# Chlorocebus sabaeus A0A0D9S405 (Prohibitin)

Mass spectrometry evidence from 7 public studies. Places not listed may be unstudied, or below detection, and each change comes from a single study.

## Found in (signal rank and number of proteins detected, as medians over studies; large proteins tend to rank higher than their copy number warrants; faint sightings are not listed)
- COS-7 cells  rank 110 of 7900 (1 study)
- Vero E6 cells (Chlorocebus sabaeus with Severe acute respiratory syndrome coronavirus 2)  rank 260 of 2000 (6 studies, 99 to 2100)
- Vero E6 cells  rank 2200 of 6100 (1 study)